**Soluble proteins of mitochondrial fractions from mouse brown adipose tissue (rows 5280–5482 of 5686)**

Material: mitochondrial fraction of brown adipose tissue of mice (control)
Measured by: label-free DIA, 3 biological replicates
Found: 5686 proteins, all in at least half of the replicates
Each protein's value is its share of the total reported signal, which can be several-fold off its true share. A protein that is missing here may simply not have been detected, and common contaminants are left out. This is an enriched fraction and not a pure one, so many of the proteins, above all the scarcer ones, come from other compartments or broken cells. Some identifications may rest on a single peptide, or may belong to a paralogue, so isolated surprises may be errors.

| Rank | Symbol | Description | Amount (ppm) | Found in | Known location |
| --- | --- | --- | --- | --- | --- |
| 5280 | Vamp2 | Vesicle-associated membrane protein 2 | 3.7 | 2/3 | cytoplasmic vesicle and secretory vesicle |
| 5281 | Sf3b6 | Splicing factor 3B subunit 6 | 3.7 | 3/3 | nucleus |
| 5282 | Safb | Scaffold attachment factor B1 | 3.7 | 2/3 | nucleus |
| 5283 | Maco1 | Macoilin | 3.7 | 2/3 | rough endoplasmic reticulum membrane and nucleus |
| 5284 | Gtpbp4 | GTP-binding protein 4 | 3.7 | 2/3 | nucleus and nucleolus |
| 5285 | Engase | Cytosolic endo-beta-N-acetylglucosaminidase | 3.7 | 2/3 | cytoplasm and cytosol |
| 5286 | Limd2 | LIM domain-containing protein 2 | 3.7 | 3/3 | cytoplasm and nucleus |
| 5287 | Rnls | Renalase | 3.7 | 2/3 | secreted |
| 5288 | Pcna | Proliferating cell nuclear antigen | 3.7 | 2/3 | nucleus |
| 5289 | Spn | Leukosialin | 3.7 | 2/3 | membrane and cell projection |
| 5290 | Camsap2 | Calmodulin-regulated spectrin-associated protein 2 | 3.7 | 3/3 | cytoplasm and cytoskeleton |
| 5291 | Igfbp7 | Insulin-like growth factor-binding protein 7 | 3.7 | 3/3 | secreted |
| 5292 | Myoz1 | Myozenin-1 | 3.7 | 2/3 | nucleus and cell projection |
| 5293 | Gnptab | N-acetylglucosamine-1-phosphotransferase subunits alpha/beta | 3.7 | 2/3 | Golgi |
| 5294 | Dock5 | Dedicator of cytokinesis protein 5 | 3.6 | 2/3 | cytoplasm and cell membrane |
| 5295 | Ppp1r3b | Protein phosphatase 1 regulatory subunit 3B | 3.6 | 2/3 |  |
| 5296 | Heatr5b | HEAT repeat-containing protein 5B | 3.6 | 3/3 | cytoplasm and perinuclear region |
| 5297 | Bcr | Breakpoint cluster region protein | 3.6 | 3/3 | postsynaptic density and cell projection |
| 5298 | Camk1 | Calcium/calmodulin-dependent protein kinase type 1 | 3.6 | 2/3 | cytoplasm and nucleus |
| 5299 | Eml4 | Echinoderm microtubule-associated protein-like 4 | 3.6 | 2/3 | cytoplasm and cytoskeleton |
| 5300 | Itpr3 | Inositol 1,4,5-trisphosphate-gated calcium channel ITPR3 | 3.6 | 2/3 | endoplasmic reticulum and cytoplasmic vesicle |
| 5301 | Erc1 | ELKS/Rab6-interacting/CAST family member 1 | 3.6 | 3/3 | cytoplasm and cytoskeleton |
| 5302 | Tmem38a | Trimeric intracellular cation channel type A | 3.6 | 3/3 | sarcoplasmic reticulum membrane and nucleus |
| 5303 | Rmnd5a | E3 ubiquitin-protein ligase RMND5A | 3.6 | 2/3 | nucleus and nucleoplasm |
| 5304 | Bloc1s2 | Biogenesis of lysosome-related organelles complex 1 subunit 2 | 3.6 | 2/3 | cytoplasm and cytoskeleton |
| 5305 | Clec7a | C-type lectin domain family 7 member A | 3.6 | 2/3 | cell membrane |
| 5306 | Gucy1a1 | Guanylate cyclase soluble subunit alpha-1 | 3.6 | 3/3 | cytoplasm |
| 5307 | Nav1 | Neuron navigator 1 | 3.6 | 2/3 |  |
| 5308 | Zdhhc3 | Palmitoyltransferase ZDHHC3 | 3.6 | 3/3 | Golgi |
| 5309 | Mxra8 | Matrix remodeling-associated protein 8 | 3.6 | 2/3 | cell membrane and cell junction |
| 5310 | Lilrb4a | Leukocyte immunoglobulin-like receptor subfamily B member 4A | 3.6 | 2/3 | cell membrane |
| 5311 | Nherf1 | Na(+)/H(+) exchange regulatory cofactor NHE-RF1 | 3.5 | 2/3 | cytoplasm and apical cell membrane |
| 5312 | Ate1 | Arginyl-tRNA--protein transferase 1 | 3.5 | 2/3 | nucleus and cytoplasm |
| 5313 | Pelo | Protein pelota homolog | 3.5 | 2/3 | cytoplasm |
| 5314 | Senp8 | Sentrin-specific protease 8 | 3.5 | 2/3 |  |
| 5315 | Shprh | E3 ubiquitin-protein ligase SHPRH | 3.5 | 2/3 |  |
| 5316 | Tfeb | Transcription factor EB | 3.5 | 3/3 | nucleus and cytoplasm |
| 5317 | Whamm | WASP homolog-associated protein with actin, membranes and microtubules | 3.5 | 3/3 | cytoplasm and endoplasmic reticulum |
| 5318 | Olfr773 | Olfactory receptor | 3.5 | 2/3 |  |
| 5319 | Tubg1 | Tubulin gamma-1 chain | 3.5 | 3/3 | cytoplasm and cytoskeleton |
| 5320 | Abca8a | ABC-type organic anion transporter ABCA8A | 3.5 | 2/3 | cell membrane and basolateral cell membrane |
| 5321 | Plek | Pleckstrin | 3.5 | 3/3 |  |
| 5322 | Chmp2b | Charged multivesicular body protein 2b | 3.5 | 2/3 | cytoplasm and cytosol |
| 5323 | Usp15 | Ubiquitin carboxyl-terminal hydrolase 15 | 3.5 | 3/3 | cytoplasm and nucleus |
| 5324 | Acvr1c | Activin receptor type-1C | 3.5 | 3/3 | cell membrane |
| 5325 | Prkab2 | 5'-AMP-activated protein kinase subunit beta-2 | 3.5 | 3/3 |  |
| 5326 | Yipf5 | Protein YIPF5 | 3.5 | 3/3 | Golgi and cytoplasmic vesicle |
| 5327 | Irs1 | Insulin receptor substrate 1 | 3.5 | 3/3 | cytoplasm and nucleus |
| 5328 | Nedd1 | Protein NEDD1 | 3.5 | 3/3 | cytoplasm and cytoskeleton |
| 5329 | Fut11 | GDP-fucose protein O-fucosyltransferase 4 | 3.4 | 2/3 | endoplasmic reticulum |
| 5330 | Mark3 | MAP/microtubule affinity-regulating kinase 3 | 3.4 | 3/3 | cell membrane and cell projection |
| 5331 | Adgrl2 | Adhesion G protein-coupled receptor L2 | 3.4 | 2/3 | postsynaptic cell membrane |
| 5332 | Ripk1 | Receptor-interacting serine/threonine-protein kinase 1 | 3.4 | 3/3 | cytoplasm and cell membrane |
| 5333 | Chlsn | Cholesin | 3.4 | 3/3 | secreted |
| 5334 | Tmem45b | Transmembrane protein 45B | 3.4 | 3/3 | endosome membrane and lysosome |
| 5335 | Cpsf6 | Cleavage and polyadenylation specificity factor subunit 6 | 3.4 | 3/3 | nucleus and nucleoplasm |
| 5336 | Hck | Tyrosine-protein kinase HCK | 3.4 | 3/3 | cytoplasmic vesicle and secretory vesicle |
| 5337 | Hmgcs2 | Hydroxymethylglutaryl-CoA synthase, mitochondrial | 3.4 | 2/3 | mitochondrion |
| 5338 | Snrpc | U1 small nuclear ribonucleoprotein C | 3.4 | 3/3 | nucleus |
| 5339 | Yrdc | Threonylcarbamoyl-AMP synthase | 3.4 | 2/3 | cytoplasm and mitochondrion |
| 5340 | Babam1 | BRISC and BRCA1-A complex member 1 | 3.4 | 2/3 | cytoplasm and nucleus |
| 5341 | Usp47 | Ubiquitin carboxyl-terminal hydrolase 47 | 3.4 | 2/3 | cytoplasm |
| 5342 | Cntf | Ciliary neurotrophic factor | 3.3 | 3/3 | cytoplasm |
| 5343 | Fubp1 | Far upstream element-binding protein 1 | 3.3 | 2/3 | nucleus |
| 5344 | Scly | Selenocysteine lyase | 3.3 | 3/3 | cytoplasm and cytosol |
| 5345 | Nudt17 | m7GpppN-mRNA hydrolase NUDT17 | 3.3 | 3/3 |  |
| 5346 | Iglc1 | Ig lambda-1 chain C region | 3.3 | 2/3 |  |
| 5347 | Mcoln1 | Mucolipin-1 | 3.3 | 3/3 | late endosome membrane and lysosome |
| 5348 | Trim65 | E3 ubiquitin-protein ligase TRIM65 | 3.3 | 2/3 | cytoplasm |
| 5349 | Prps2 | Ribose-phosphate pyrophosphokinase 2 | 3.3 | 2/3 |  |
| 5350 | Wdr64 | WD repeat-containing protein 64 | 3.3 | 2/3 |  |
| 5351 | Fyn | Tyrosine-protein kinase Fyn | 3.3 | 3/3 | cytoplasm and nucleus |
| 5352 | Kcmf1 | E3 ubiquitin-protein ligase KCMF1 | 3.3 | 3/3 | cytoplasm and late endosome |
| 5353 | Ubr1 | E3 ubiquitin-protein ligase UBR1 | 3.3 | 3/3 | cytoplasm and cytosol |
| 5354 | Nck2 | Cytoplasmic protein NCK2 | 3.3 | 2/3 | cytoplasm and endoplasmic reticulum |
| 5355 | Ipo8 | Importin-8 | 3.3 | 2/3 | cytoplasm and nucleus |
| 5356 | Slc40a1 | Ferroportin | 3.3 | 3/3 | cell membrane and basolateral cell membrane |
| 5357 | Gpnmb | Transmembrane glycoprotein NMB | 3.3 | 2/3 | cell membrane and melanosome membrane |
| 5358 | Klc4 | Kinesin light chain 4 | 3.3 | 2/3 | cytoplasm and cytoskeleton |
| 5359 | C6 | Complement component C6 | 3.2 | 2/3 | secreted and target cell membrane |
| 5360 | Bloc1s6 | Biogenesis of lysosome-related organelles complex 1 subunit 6 | 3.2 | 3/3 | cytoplasm and membrane |
| 5361 | Bloc1s3 | Biogenesis of lysosome-related organelles complex 1 subunit 3 | 3.2 | 3/3 | cytoplasm |
| 5362 | Map2 | Microtubule-associated protein 2 | 3.2 | 2/3 | cytoplasm and cytoskeleton |
| 5363 | Trim26 | Tripartite motif-containing protein 26 | 3.2 | 3/3 | cytoplasm and nucleus |
| 5364 | Zbtb20 | Zinc finger and BTB domain-containing protein 20 | 3.2 | 2/3 | nucleus |
| 5365 | Cdk6 | Cyclin-dependent kinase 6 | 3.2 | 3/3 | cytoplasm and nucleus |
| 5366 | Smarcal1 | SWI/SNF-related matrix-associated actin-dependent regulator of chromatin subfamily A-like protein 1 | 3.2 | 2/3 | nucleus |
| 5367 | Ptgr1 | Prostaglandin reductase 1 | 3.2 | 2/3 | cytoplasm |
| 5368 | Trio | Triple functional domain protein | 3.2 | 3/3 | cytoplasm and cell projection |
| 5369 | Ube2q1 | Ubiquitin-conjugating enzyme E2 Q1 | 3.2 | 2/3 | nucleus and cell projection |
| 5370 | Nfix | Nuclear factor 1 | 3.2 | 3/3 |  |
| 5371 | Emb | Embigin | 3.2 | 2/3 | cell membrane and synapse |
| 5372 | Evi2b | Protein EVI2B | 3.2 | 2/3 | membrane |
| 5373 | Hdac6 | Protein deacetylase HDAC6 | 3.2 | 2/3 | cytoplasm and cytoskeleton |
| 5374 | Rubcn | Run domain Beclin-1-interacting and cysteine-rich domain-containing protein | 3.2 | 2/3 | late endosome and lysosome |
| 5375 | Hk3 | Hexokinase-3 | 3.2 | 2/3 |  |
| 5376 | Toe1 | Target of EGR1 protein 1 | 3.2 | 2/3 | nucleus and nucleolus |
| 5377 | Hps5 | BLOC-2 complex member HPS5 | 3.2 | 3/3 | cytoplasm and cytosol |
| 5378 | Lpin3 | Phosphatidate phosphatase LPIN3 | 3.2 | 3/3 | nucleus |
| 5379 | Arih2 | E3 ubiquitin-protein ligase ARIH2 | 3.2 | 3/3 | nucleus and cytoplasm |
| 5380 | F12 | Coagulation factor XII | 3.2 | 2/3 | secreted |
| 5381 | Ppm1h | Protein phosphatase 1H | 3.2 | 3/3 | nucleus and cytoplasm |
| 5382 | Rhoj | Rho-related GTP-binding protein RhoJ | 3.2 | 3/3 | cell membrane |
| 5383 | Lrch1 | Leucine-rich repeat and calponin homology domain-containing protein 1 | 3.2 | 2/3 | cytoplasm |
| 5384 | Atp13a3 | Polyamine-transporting ATPase 13A3 | 3.1 | 2/3 | recycling endosome membrane and early endosome membrane |
| 5385 | Klhdc4 | Kelch domain-containing protein 4 | 3.1 | 2/3 |  |
| 5386 | Epg5 | Ectopic P granules protein 5 homolog | 3.1 | 2/3 | cytoplasm and perinuclear region |
| 5387 | Trmt2a | tRNA (uracil-5-)-methyltransferase homolog A | 3.1 | 3/3 | cytoplasm and cytosol |
| 5388 | Arhgef18 | Rho guanine nucleotide exchange factor 18 | 3.1 | 2/3 | cytoplasm and cytoskeleton |
| 5389 | Fstl1 | Follistatin-related protein 1 | 3.1 | 2/3 | secreted |
| 5390 | Prkch | Protein kinase C eta type | 3.1 | 2/3 | cytoplasm |
| 5391 | Dock2 | Dedicator of cytokinesis protein 2 | 3.1 | 3/3 | endomembrane system and cytoplasm |
| 5392 | Pin4 | Peptidyl-prolyl cis-trans isomerase NIMA-interacting 4 | 3.1 | 2/3 | nucleus and nucleolus |
| 5393 | Grb10 | Growth factor receptor-bound protein 10 | 3.1 | 3/3 | cytoplasm |
| 5394 | Npl | N-acetylneuraminate lyase | 3.1 | 3/3 | cytoplasm |
| 5395 | Xrn2 | 5'-3' exoribonuclease 2 | 3.1 | 2/3 | nucleus and nucleolus |
| 5396 | Gpatch11 | G patch domain-containing protein 11 | 3.1 | 2/3 | chromosome and centromere |
| 5397 | Gask1b | Golgi-associated kinase 1B | 3.1 | 2/3 | Golgi |
| 5398 | Actl6a | Actin-like protein 6A | 3.1 | 3/3 | nucleus |
| 5399 | Itgal | Integrin alpha-L | 3.1 | 2/3 | cell membrane |
| 5400 | Nrbp1 | Nuclear receptor-binding protein | 3.1 | 3/3 | cytoplasm and cell cortex |
| 5401 | Adcy7 | Adenylate cyclase type 7 | 3.1 | 2/3 | membrane |
| 5402 | Mtap | S-methyl-5'-thioadenosine phosphorylase | 3 | 3/3 | cytoplasm and nucleus |
| 5403 | Papss2 | Bifunctional 3'-phosphoadenosine 5'-phosphosulfate synthase 2 | 3 | 2/3 |  |
| 5404 | Eml3 | Echinoderm microtubule-associated protein-like 3 | 3 | 2/3 | cytoplasm and cytoskeleton |
| 5405 | Tm2d2 | TM2 domain-containing protein 2 | 3 | 3/3 | membrane |
| 5406 | Ip6k1 | Inositol hexakisphosphate kinase 1 | 3 | 3/3 | cytoplasm and nucleus |
| 5407 | Folh1 | Glutamate carboxypeptidase 2 | 3 | 2/3 | cell membrane |
| 5408 | Rprd1b | Regulation of nuclear pre-mRNA domain-containing protein 1B | 3 | 3/3 | nucleus |
| 5409 | Acbd4 | Acyl-Coenzyme A-binding domain-containing 4 | 3 | 2/3 |  |
| 5410 | Ptk2b | Non-specific protein-tyrosine kinase | 3 | 2/3 |  |
| 5411 | Hvcn1 | Voltage-gated hydrogen channel 1 | 3 | 2/3 | cell membrane and apical cell membrane |
| 5412 | Usp31 | Ubiquitin-specific peptidase 31 | 3 | 2/3 |  |
| 5413 | Uchl1 | Ubiquitin carboxyl-terminal hydrolase isozyme L1 | 3 | 3/3 | cytoplasm and endoplasmic reticulum |
| 5414 | Hypk | Huntingtin-interacting protein K | 3 | 3/3 | nucleus and cytoplasm |
| 5415 | Mpzl3 | Myelin protein zero-like protein 3 | 3 | 2/3 | membrane |
| 5416 | Prex1 | Phosphatidylinositol 3,4,5-trisphosphate-dependent Rac exchanger 1 protein | 3 | 2/3 | cytoplasm and cytosol |
| 5417 | Aagab | Alpha- and gamma-adaptin-binding protein p34 | 3 | 3/3 | cytoplasm and cytosol |
| 5418 | Papola | Poly(A) polymerase alpha | 3 | 3/3 | nucleus |
| 5419 | Scg2 | Secretogranin-2 | 2.9 | 3/3 | secreted |
| 5420 | Heca | Hdc homolog, cell cycle regulator | 2.9 | 3/3 |  |
| 5421 | Hephl1 | Ferroxidase HEPHL1 | 2.9 | 2/3 | membrane |
| 5422 | Acot6 | Acyl-coenzyme A thioesterase 6 | 2.9 | 2/3 | peroxisome |
| 5423 | Wdr6 | tRNA (34-2'-O)-methyltransferase regulator WDR6 | 2.9 | 2/3 | cytoplasm |
| 5424 | Olfr821 | Olfactory receptor | 2.9 | 3/3 |  |
| 5425 | Fnbp1l | Formin-binding protein 1-like | 2.9 | 2/3 | cytoplasm and cytoskeleton |
| 5426 | Tlr9 | Toll-like receptor 9 | 2.9 | 3/3 | endoplasmic reticulum and endosome |
| 5427 | Tnpo2 | Transportin-2 | 2.9 | 3/3 | cytoplasm and nucleus |
| 5428 | Tlr7 | Toll-like receptor 7 | 2.9 | 2/3 | endosome membrane and endoplasmic reticulum |
| 5429 | Acvrl1 | Activin receptor type-1-like | 2.9 | 2/3 | cell membrane |
| 5430 | Armh3 | Armadillo-like helical domain-containing protein 3 | 2.9 | 3/3 | Golgi and cytoplasm |
| 5431 | Sf3a1 | Splicing factor 3A subunit 1 | 2.9 | 3/3 | nucleus |
| 5432 | Rela | Transcription factor p65 | 2.9 | 2/3 | nucleus and cytoplasm |
| 5433 | Fndc1 | Fibronectin type III domain-containing 1 | 2.9 | 2/3 |  |
| 5434 | Pigq | Phosphatidylinositol N-acetylglucosaminyltransferase subunit Q | 2.8 | 3/3 | membrane |
| 5435 | Sra1 | Steroid receptor RNA activator 1 | 2.8 | 2/3 | nucleus and cytoplasm |
| 5436 | Pdpk1 | 3-phosphoinositide-dependent protein kinase 1 | 2.8 | 2/3 | cytoplasm and nucleus |
| 5437 | Ifih1 | Interferon-induced helicase C domain-containing protein 1 | 2.8 | 2/3 | cytoplasm and nucleus |
| 5438 | Ddx18 | ATP-dependent RNA helicase DDX18 | 2.8 | 2/3 | nucleus and nucleolus |
| 5439 | Cntn1 | Contactin-1 | 2.8 | 2/3 | cell membrane |
| 5440 | Ppp1r14b | Protein phosphatase 1 regulatory subunit 14B | 2.8 | 2/3 | cytoplasm |
| 5441 | Psat1 | Phosphoserine aminotransferase | 2.8 | 2/3 |  |
| 5442 | Rictor | Rapamycin-insensitive companion of mTOR | 2.8 | 3/3 | cell membrane and endoplasmic reticulum |
| 5443 | Reps2 | RalBP1-associated Eps domain-containing protein 2 | 2.8 | 2/3 | cytoplasm |
| 5444 | Vamp4 | Vesicle-associated membrane protein 4 | 2.8 | 2/3 | Golgi |
| 5445 | Ncoa1 | Nuclear receptor coactivator 1 | 2.8 | 3/3 | nucleus |
| 5446 | Rilpl1 | RILP-like protein 1 | 2.8 | 3/3 | cytoplasm and cytosol |
| 5447 | Phactr2 | Phosphatase and actin regulator | 2.8 | 2/3 |  |
| 5448 | Nek6 | Serine/threonine-protein kinase Nek6 | 2.8 | 2/3 | cytoplasm and nucleus |
| 5449 | Smarcc2 | SWI/SNF complex subunit SMARCC2 | 2.8 | 2/3 | nucleus |
| 5450 | C8a | Complement component C8 alpha chain | 2.7 | 2/3 | secreted and target cell membrane |
| 5451 | Pds5b | Sister chromatid cohesion protein PDS5 homolog B | 2.7 | 3/3 | nucleus |
| 5452 | Itgb4 | Integrin beta-4 | 2.7 | 2/3 | cell membrane and cell junction |
| 5453 | Kpna2 | Importin subunit alpha-1 | 2.7 | 2/3 | cytoplasm and nucleus |
| 5454 | Bccip | BRCA2 and CDKN1A-interacting protein | 2.7 | 3/3 | nucleus and cytoplasm |
| 5455 | Rasa4 | Ras GTPase-activating protein 4 | 2.7 | 2/3 | cytoplasm and cytosol |
| 5456 | Ston2 | Stonin-2 | 2.7 | 2/3 | cytoplasm and membrane |
| 5457 | Tsnax | Translin-associated protein X | 2.7 | 2/3 | cytoplasm and perinuclear region |
| 5458 | Dgkz | Diacylglycerol kinase zeta | 2.7 | 3/3 | nucleus and cytoplasm |
| 5459 | Eny2 | Transcription and mRNA export factor ENY2 | 2.7 | 2/3 | nucleus and nucleoplasm |
| 5460 | Timp3 | Metalloproteinase inhibitor 3 | 2.7 | 2/3 | secreted and extracellular space |
| 5461 | Osbpl6 | Oxysterol-binding protein-related protein 6 | 2.7 | 2/3 | nucleus and cytoplasm |
| 5462 | H2-DMb2 | H2-M beta 2 | 2.7 | 2/3 |  |
| 5463 | Ighv2-5 | Immunoglobulin heavy variable 2-5 | 2.7 | 3/3 |  |
| 5464 | Ado | 2-aminoethanethiol dioxygenase | 2.7 | 2/3 |  |
| 5465 | Ythdc2 | 3'-5' RNA helicase YTHDC2 | 2.7 | 2/3 | cytoplasm and perinuclear region |
| 5466 | Dtd2 | D-aminoacyl-tRNA deacylase 2 | 2.7 | 3/3 | cytoplasm |
| 5467 | Ighv1-7 | Immunoglobulin heavy variable V1-7 | 2.7 | 3/3 |  |
| 5468 | Fads2 | Acyl-CoA 6-desaturase | 2.6 | 2/3 | endoplasmic reticulum |
| 5469 | Uros | Uroporphyrinogen-III synthase | 2.6 | 2/3 | cytoplasm and cytosol |
| 5470 | Arrb1 | Beta-arrestin-1 | 2.6 | 3/3 | cytoplasm and nucleus |
| 5471 | Mpi | Mannose-6-phosphate isomerase | 2.6 | 3/3 | cytoplasm |
| 5472 | Snrpd2 | Small nuclear ribonucleoprotein Sm D2 | 2.6 | 3/3 | cytoplasm and cytosol |
| 5473 | Ppil1 | Peptidyl-prolyl cis-trans isomerase-like 1 | 2.6 | 2/3 | nucleus |
| 5474 | 2200002D01Rik | RIKEN cDNA 2200002D01 gene | 2.6 | 2/3 |  |
| 5475 | Parvb | Beta-parvin | 2.6 | 2/3 | cell junction and focal adhesion |
| 5476 | Tbc1d8b | TBC1 domain family member 8B | 2.6 | 2/3 | cytoplasm and cytosol |
| 5477 | Msrb3 | Peptide-methionine (R)-S-oxide reductase | 2.6 | 3/3 |  |
| 5478 | Opcml | Opioid-binding protein/cell adhesion molecule-like | 2.6 | 2/3 |  |
| 5479 | Ltc4s | Leukotriene C4 synthase | 2.6 | 2/3 | nucleus and endoplasmic reticulum |
| 5480 | Cct6b | T-complex protein 1 subunit zeta-2 | 2.6 | 3/3 | cytoplasm |
| 5481 | Plekhf2 | Pleckstrin homology domain-containing family F member 2 | 2.6 | 3/3 | early endosome membrane and endoplasmic reticulum |
| 5482 | Tlcd1 | TLC domain-containing protein 1 | 2.6 | 2/3 | cell membrane |